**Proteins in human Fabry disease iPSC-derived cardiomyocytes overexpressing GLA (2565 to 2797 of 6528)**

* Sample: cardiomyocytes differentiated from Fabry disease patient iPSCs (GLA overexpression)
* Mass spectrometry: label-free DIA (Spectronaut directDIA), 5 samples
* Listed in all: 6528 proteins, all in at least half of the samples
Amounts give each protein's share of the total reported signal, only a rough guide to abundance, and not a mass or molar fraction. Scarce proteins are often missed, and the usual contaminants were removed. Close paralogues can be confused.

ER lumen protein-retaining receptor 3 (KDELR3): 34 ppm; Ras-related protein Rap-2b (RAP2B): 34 ppm; Lysophospholipid acyltransferase 5 (LPCAT3): 34 ppm; Testin (TES): 34 ppm; Protein phosphatase 1 regulatory subunit 14B (PPP1R14B): 34 ppm; HCLS1-binding protein 3 (HS1BP3): 34 ppm; Inositol polyphosphate-5-phosphatase A (INPP5A): 34 ppm; Protein LZIC (LZIC): 34 ppm; Protein phosphatase 1F (PPM1F): 34 ppm.
Iron-sulfur cluster assembly 2 homolog, mitochondrial (ISCA2): 34 ppm; Torsin-1A (TOR1A): 34 ppm; Focadhesin (FOCAD): 34 ppm; PC4 and SFRS1-interacting protein (PSIP1): 34 ppm; Ubiquitin-conjugating enzyme E2 H (UBE2H): 34 ppm; MOB-like protein phocein (MOB4): 34 ppm; Translocation protein SEC63 homolog (SEC63): 34 ppm; Serine protease 23 (PRSS23): 34 ppm; DNA fragmentation factor subunit alpha (DFFA): 34 ppm.
Abl interactor 1 (ABI1): 34 ppm; Endoplasmic reticulum metallopeptidase 1 (ERMP1): 34 ppm; Bisphosphoglycerate mutase (BPGM): 34 ppm; Peptidyl-prolyl cis-trans isomerase FKBP7 (FKBP7): 34 ppm; Galectin-8 (LGALS8): 34 ppm; Serine/threonine-protein phosphatase 2A 56 kDa regulatory subunit gamma isoform (PPP2R5C): 34 ppm; Ubiquitin-conjugating enzyme E2 Z (UBE2Z): 34 ppm; Serine/arginine-rich splicing factor 10 (SRSF10): 34 ppm; Tubulin gamma-1 chain (TUBG1): 34 ppm.
Small ribosomal subunit protein mS26 (MRPS26): 34 ppm; Ran-binding protein 6 (RANBP6): 34 ppm; Sphingolipid delta(4)-desaturase DES1 (DEGS1): 34 ppm; Anaphase-promoting complex subunit 16 (ANAPC16): 34 ppm; ADP-ribose glycohydrolase MACROD1 (MACROD1): 34 ppm; Phosphatidylinositol 5-phosphate 4-kinase type-2 alpha (PIP4K2A): 34 ppm; Mitogen-activated protein kinase 3 (MAPK3): 34 ppm; Structural maintenance of chromosomes protein 1A (SMC1A): 34 ppm; Charged multivesicular body protein 1a (CHMP1A): 34 ppm.
DCC-interacting protein 13-alpha (APPL1): 33 ppm; Translational activator of cytochrome c oxidase 1 (TACO1): 33 ppm; Poliovirus receptor (PVR): 33 ppm; WASH complex subunit 3 (WASHC3): 33 ppm; Probable ATP-dependent RNA helicase DDX23 (DDX23): 33 ppm; Polypeptide N-acetylgalactosaminyltransferase 1 (GALNT1): 33 ppm; Superkiller complex protein 3 (SKIC3): 33 ppm; Ubiquitin-conjugating enzyme E2 R1 (CDC34): 33 ppm; Ubiquitin carboxyl-terminal hydrolase 15 (USP15): 33 ppm.
Regulator of microtubule dynamics protein 3 (RMDN3): 33 ppm; Splicing regulator ARVCF (ARVCF): 33 ppm; Prolargin (PRELP): 33 ppm; Methylglutaconyl-CoA hydratase, mitochondrial (AUH): 33 ppm; Epithelial cell adhesion molecule (EPCAM): 33 ppm; Sortilin (SORT1): 33 ppm; Ras-related protein Rab-9A (RAB9A): 33 ppm; DnaJ homolog subfamily B member 11 (DNAJB11): 33 ppm; Ribosomal biogenesis protein LAS1L (LAS1L): 33 ppm.
Multiple PDZ domain protein (MPDZ): 33 ppm; Poly(U)-binding-splicing factor PUF60 (PUF60): 33 ppm; Delta(14)-sterol reductase LBR (LBR): 33 ppm; Bystin (BYSL): 33 ppm; Bone morphogenetic protein 1 (BMP1): 33 ppm; Methionine synthase (MTR): 33 ppm; Ribosomal protein S6 kinase alpha-4 (RPS6KA4): 33 ppm; S-adenosylhomocysteine hydrolase-like protein 1 (AHCYL1): 33 ppm; DnaJ homolog subfamily C member 8 (DNAJC8): 33 ppm.
Cation-independent mannose-6-phosphate receptor (IGF2R): 33 ppm; Succinate dehydrogenase cytochrome b560 subunit, mitochondrial (SDHC): 33 ppm; Zinc finger protein-like 1 (ZFPL1): 33 ppm; AT-rich interactive domain-containing protein 1A (ARID1A): 33 ppm; Inosine triphosphate pyrophosphatase (ITPA): 33 ppm; Exportin-4 (XPO4): 33 ppm; eIF5-mimic protein 2 (BZW1): 33 ppm; Breast cancer anti-estrogen resistance protein 1 (BCAR1): 33 ppm; EPM2A-interacting protein 1 (EPM2AIP1): 33 ppm.
Opioid growth factor receptor (OGFR): 33 ppm; Nucleolar transcription factor 1 (UBTF): 33 ppm; Cell cycle control protein 50A (TMEM30A): 33 ppm; Immunoglobulin-binding protein 1 (IGBP1): 33 ppm; Fumarylacetoacetase (FAH): 33 ppm; Transmembrane protein 115 (TMEM115): 33 ppm; DNA (cytosine-5)-methyltransferase 1 (DNMT1): 33 ppm; [F-actin]-monooxygenase MICAL3 (MICAL3): 33 ppm; SH2/SH3 adapter protein NCK1 (NCK1): 33 ppm.
NADH dehydrogenase [ubiquinone] 1 beta subcomplex subunit 6 (NDUFB6): 33 ppm; Sequestosome-1 (SQSTM1): 33 ppm; Unconventional myosin-XVIIIb (MYO18B): 33 ppm; U3 small nucleolar RNA-associated protein 14 homolog A (UTP14A): 32 ppm; 2-oxoisovalerate dehydrogenase subunit alpha, mitochondrial (BCKDHA): 32 ppm; Alpha-aminoadipic semialdehyde synthase, mitochondrial (AASS): 32 ppm; Protein IWS1 homolog (IWS1): 32 ppm; Acetyl-CoA carboxylase 1 (ACACA): 32 ppm; Glycerol-3-phosphate phosphatase (PGP): 32 ppm.
Probable aminopeptidase NPEPL1 (NPEPL1): 32 ppm; c-Myc-binding protein (MYCBP): 32 ppm; N-alpha-acetyltransferase 20 (NAA20): 32 ppm; Nuclear migration protein nudC (NUDC): 32 ppm; Rho guanine nucleotide exchange factor 1 (ARHGEF1): 32 ppm; Death-associated protein 1 (DAP): 32 ppm; Chronophin (PDXP): 32 ppm; E3 ubiquitin-protein ligase RNF126 (RNF126): 32 ppm; m-AAA protease-interacting protein 1, mitochondrial (MAIP1): 32 ppm.
Putative lipid scramblase CLPTM1 (CLPTM1): 32 ppm; DnaJ homolog subfamily C member 9 (DNAJC9): 32 ppm; Filamin-binding LIM protein 1 (FBLIM1): 32 ppm; TBC1 domain family member 5 (TBC1D5): 32 ppm; Transmembrane protein 126A (TMEM126A): 32 ppm; A disintegrin and metalloproteinase with thrombospondin motifs 12 (ADAMTS12): 32 ppm; Signal recognition particle receptor subunit alpha (SRPRA): 32 ppm; Integrin-linked kinase-associated serine/threonine phosphatase 2C (ILKAP): 32 ppm; Lipoamide acyltransferase component of branched-chain alpha-keto acid dehydrogenase complex, mitochondrial (DBT): 32 ppm.
Small ribosomal subunit protein uS3m (MRPS24): 32 ppm; WASH complex subunit 2C (WASHC2C): 32 ppm; Neurabin-2 (PPP1R9B): 32 ppm; 1-acyl-sn-glycerol-3-phosphate acyltransferase alpha (AGPAT1): 32 ppm; Mannose-1-phosphate guanylyltransferase regulatory subunit alpha (GMPPA): 32 ppm; Cytochrome c oxidase subunit 1 (MT-CO1): 32 ppm; Activating signal cointegrator 1 complex subunit 3 (ASCC3): 32 ppm; General transcription factor IIF subunit 1 (GTF2F1): 32 ppm; Mitochondrial potassium channel ATP-binding subunit (ABCB8): 32 ppm.
Laminin subunit alpha-4 (LAMA4): 32 ppm; Small ribosomal subunit protein uS9m (MRPS9): 32 ppm; N-alpha-acetyltransferase 50 (NAA50): 32 ppm; Arfaptin-1 (ARFIP1): 32 ppm; Adenylosuccinate lyase (ADSL): 32 ppm; Sialidase-1 (NEU1): 32 ppm; Nucleolar protein 16 (NOP16): 32 ppm; NIF3-like protein 1 (NIF3L1): 32 ppm; Syntaxin-2 (STX2): 32 ppm.
Intraflagellar transport protein 25 homolog (IFT25): 32 ppm; Transmembrane protein 41A (TMEM41A): 32 ppm; CLIP-associating protein 2 (CLASP2): 32 ppm; YTH domain-containing family protein 3 (YTHDF3): 31 ppm; Mitochondrial disaggregase (CLPB): 31 ppm; EKC/KEOPS complex subunit LAGE3 (LAGE3): 31 ppm; SUN domain-containing protein 1 (SUN1): 31 ppm; Ganglioside GM2 activator (GM2A): 31 ppm; Elongator complex protein 3 (ELP3): 31 ppm.
Protein delta homolog 1 (DLK1): 31 ppm; Helicase MOV-10 (MOV10): 31 ppm; Protein FAM136A (FAM136A): 31 ppm; Golgin subfamily A member 5 (GOLGA5): 31 ppm; Nuclear inhibitor of protein phosphatase 1 (PPP1R8): 31 ppm; Annexin A8-like protein 1 (ANXA8L1): 31 ppm; Exosome RNA helicase MTR4 (MTREX): 31 ppm; Developmentally-regulated GTP-binding protein 2 (DRG2): 31 ppm; Protein PML (PML): 31 ppm.
KIF-binding protein (KIFBP): 31 ppm; Argininosuccinate lyase (ASL): 31 ppm; Vitamin K-dependent gamma-carboxylase (GGCX): 31 ppm; Nucleoporin p58/p45 (NUP58): 31 ppm; B-cell receptor-associated protein 29 (BCAP29): 31 ppm; Twisted gastrulation protein homolog 1 (TWSG1): 31 ppm; Exosome complex component RRP45 (EXOSC9): 31 ppm; Receptor-type tyrosine-protein phosphatase kappa (PTPRK): 31 ppm; Ankyrin repeat and KH domain-containing protein 1 (ANKHD1): 31 ppm.
Myosin phosphatase Rho-interacting protein (MPRIP): 31 ppm; Low-density lipoprotein receptor (LDLR): 31 ppm; Short/branched chain specific acyl-CoA dehydrogenase, mitochondrial (ACADSB): 31 ppm; Glutathione hydrolase 1 proenzyme (GGT1): 31 ppm; MOB kinase activator 1B (MOB1B/MOB1A): 31 ppm; Molybdopterin synthase catalytic subunit (MOCS2): 31 ppm; Hepatocyte growth factor-regulated tyrosine kinase substrate (HGS): 31 ppm; Metaxin-1 (MTX1): 31 ppm; High mobility group protein HMG-I/HMG-Y (HMGA1): 31 ppm.
Deoxyribonuclease-2-alpha (DNASE2): 31 ppm; Heme oxygenase 2 (HMOX2): 31 ppm; Protein archease (ZBTB8OS): 31 ppm; Formin-binding protein 1-like (FNBP1L): 31 ppm; FAD synthase (FLAD1): 31 ppm; Acylphosphatase-2 (ACYP2): 31 ppm; Tubulin-specific chaperone E (TBCE): 31 ppm; Protein BRICK1 (BRK1): 31 ppm; [Pyruvate dehydrogenase (acetyl-transferring)] kinase isozyme 2, mitochondrial (PDK2): 31 ppm.
Methionine-R-sulfoxide reductase B3 (MSRB3): 31 ppm; Glucoside xylosyltransferase 1 (GXYLT1): 31 ppm; Tyrosine-protein phosphatase non-receptor type 1 (PTPN1): 31 ppm; ATP-binding cassette sub-family B member 6 (ABCB6): 31 ppm; DNA-directed RNA polymerases I, II, and III subunit RPABC1 (POLR2E): 31 ppm; U4/U6 small nuclear ribonucleoprotein Prp3 (PRPF3): 31 ppm; Small glutamine-rich tetratricopeptide repeat-containing protein alpha (SGTA): 31 ppm; DNA-directed RNA polymerase II subunit RPB1 (POLR2A): 31 ppm; Putative RNA-binding protein Luc7-like 1 (LUC7L): 31 ppm.
Transcription elongation factor SPT4 (SUPT4H1): 31 ppm; Coiled-coil domain-containing protein 80 (CCDC80): 31 ppm; RNA-binding protein Musashi homolog 2 (MSI2): 31 ppm; CCAAT/enhancer-binding protein zeta (CEBPZ): 31 ppm; VPS35 endosomal protein-sorting factor-like (VPS35L): 31 ppm; Estradiol 17-beta-dehydrogenase 11 (HSD17B11): 31 ppm; Trafficking protein particle complex subunit 1 (TRAPPC1): 30 ppm; Coiled-coil domain-containing protein 22 (CCDC22): 30 ppm; Transmembrane protein 87A (TMEM87A): 30 ppm.
Small ribosomal subunit protein uS11m (MRPS11): 30 ppm; Deubiquitinating protein VCPIP1 (VCPIP1): 30 ppm; UDP-N-acetylhexosamine pyrophosphorylase-like protein 1 (UAP1L1): 30 ppm; Evolutionarily conserved signaling intermediate in Toll pathway, mitochondrial (ECSIT): 30 ppm; GPI-anchor transamidase component PIGS (PIGS): 30 ppm; Scaffold attachment factor B2 (SAFB2): 30 ppm; Serine/arginine-rich splicing factor 4 (SRSF4): 30 ppm; Junctional adhesion molecule A (F11R): 30 ppm; Vacuolar ATPase assembly integral membrane protein VMA21 (VMA21): 30 ppm.
ATPase inhibitor, mitochondrial (ATP5IF1): 30 ppm; Protein spinster homolog 1 (SPNS1): 30 ppm; B-cell CLL/lymphoma 7 protein family member A (BCL7A): 30 ppm; Acyl-CoA synthetase short-chain family member 3, mitochondrial (ACSS3): 30 ppm; Actin-binding protein WASF1 (WASF1): 30 ppm; Protein NDRG3 (NDRG3): 30 ppm; Frizzled-1 (FZD1): 30 ppm; Protein phosphatase 1G (PPM1G): 30 ppm; DNA replication licensing factor MCM5 (MCM5): 30 ppm.
TBC1 domain family member 9B (TBC1D9B): 30 ppm; 1-acyl-sn-glycerol-3-phosphate acyltransferase delta (AGPAT4): 30 ppm; Mitochondrial Rho GTPase 2 (RHOT2): 30 ppm; N-alpha-acetyltransferase 25, NatB auxiliary subunit (NAA25): 30 ppm; Pyruvate dehydrogenase phosphatase regulatory subunit, mitochondrial (PDPR): 30 ppm; Pescadillo homolog (PES1): 30 ppm; Nesprin-2 (SYNE2): 30 ppm; Lysophospholipase-like protein 1 (LYPLAL1): 30 ppm; General transcription factor 3C polypeptide 5 (GTF3C5): 30 ppm.
Isoform of O43432, Eukaryotic translation initiation factor 4 gamma 3 (EIF4G3): 30 ppm; Disheveled-associated activator of morphogenesis 1 (DAAM1): 30 ppm; Adaptin ear-binding coat-associated protein 1 (NECAP1): 30 ppm; ADP-ribosylation factor-like protein 2-binding protein (ARL2BP): 30 ppm; Cleavage and polyadenylation specificity factor subunit 4 (CPSF4): 30 ppm; RNA guanine-N7 methyltransferase activating subunit (RAMAC): 30 ppm; Dehydrogenase/reductase SDR family member 1 (DHRS1): 30 ppm; Nuclear pore complex protein Nup133 (NUP133): 30 ppm; Cyclin-dependent kinase 4 (CDK4): 30 ppm.
Endoribonuclease Dicer (DICER1): 30 ppm; WD repeat-containing protein 37 (WDR37): 30 ppm; tRNA (guanosine(18)-2'-O)-methyltransferase TARBP1 (TARBP1): 30 ppm; 4'-phosphopantetheine phosphatase (PANK4): 30 ppm; Peptidyl-prolyl cis-trans isomerase H (PPIH): 30 ppm; Zinc phosphodiesterase ELAC protein 2 (ELAC2): 30 ppm; CD151 antigen (CD151): 30 ppm; E3 ubiquitin-protein ligase makorin-2 (MKRN2): 30 ppm.